Canis lupus DPM1 (Dolichyl-phosphate mannosyltransferase subunit 1, catalytic)

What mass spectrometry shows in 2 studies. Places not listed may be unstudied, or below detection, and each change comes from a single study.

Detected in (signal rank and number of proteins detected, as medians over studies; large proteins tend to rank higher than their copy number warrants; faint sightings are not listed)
endothelial colony-forming cells: rank 2000 of 7200 (1 study)

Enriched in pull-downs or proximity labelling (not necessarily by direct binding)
anti-GFP pull-downs from MDCK-C7 cells expressing tagged human claudins or GFP | claudin 10b pull-down vs GFP alone | 6.1× (n=4)
anti-GFP pull-downs from MDCK-C7 cells expressing tagged human claudins or GFP | claudin 14 pull-down vs GFP alone | 2.6× (n=4)
anti-GFP pull-downs from MDCK-C7 cells expressing tagged human claudins or GFP | claudin 15 pull-down vs GFP alone | 4.3× (n=4)
anti-GFP pull-downs from MDCK-C7 cells expressing tagged human claudins or GFP | claudin 18.1 pull-down vs GFP alone | 3.4× (n=4)
anti-GFP pull-downs from MDCK-C7 cells expressing tagged human claudins or GFP | claudin 9 pull-down vs GFP alone | 2.5× (n=4)